# Protein Wnt-7a (WNT7A) in Homo sapiens

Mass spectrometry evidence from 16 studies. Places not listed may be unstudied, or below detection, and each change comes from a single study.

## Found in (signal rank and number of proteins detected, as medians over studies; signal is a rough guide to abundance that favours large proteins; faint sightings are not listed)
- lens capsule | rank 210 of 680 (2 studies, 140 to 270)
- cortical organoids | rank 2200 of 4900 (1 study)
- iPSC-derived neural cells | rank 3300 of 8300 (1 study)
- iPSC-derived neuronal cells | rank 3400 of 7600 (1 study)
- SK-OV-3 cells | rank 2500 of 3900 (1 study)
- low-grade serous ovarian carcinoma cell lines | rank 3100 of 5500 (1 study)
- telencephalic organoids | rank 4100 of 5900 (1 study)
- iPSC-derived dopaminergic neurons | rank 5500 of 8800 (1 study)
- kidney tubular epithelial cells | rank 5700 of 9200 (1 study)
- urothelial cells (Homo sapiens with BK polyomavirus) | rank 5100 of 7500 (1 study)
- urothelial cells | rank 5200 of 7500 (1 study)
- PC-3 cells | rank 5800 of 9000 (1 study)
- Merkel cell carcinoma xenograft tumor (Homo sapiens with Mus musculus) | rank 6900 of 11000 (1 study)

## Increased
- day 43 vs day 0 of differentiation, in human cerebral organoids derived from stem cells: 2.1-fold (n=4)
- day 70 vs day 0 of differentiation, in human cerebral organoids derived from stem cells: 2.8-fold (n=4)
- day 120 vs day 0 of differentiation, in human cerebral organoids derived from stem cells: 3.9-fold (n=4)
- cortical organoids (IDMA medium) vs undifferentiated iPSCs, in 10-week cortical organoids differentiated from human induced pluripotent stem cells vs human induced pluripotent stem cells (UCLiOO017-A-1 line): quantified only in IDMA organoid (n=3)
- 14 days of differentiation (PBS) vs undifferentiated, in human neural stem cells differentiated in culture for 14 days vs human neural stem cells in culture: 2.2-fold (n=3)

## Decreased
- TGF-β for 48 h (samples labelled tgfb_2ug) vs untreated, in primary human kidney proximal tubular epithelial cells (hTECs) expanded in culture: 1.6-fold (n=3)
- compound T (48 h) vs DMSO, in human PC3 cells: 2.1-fold (n=3)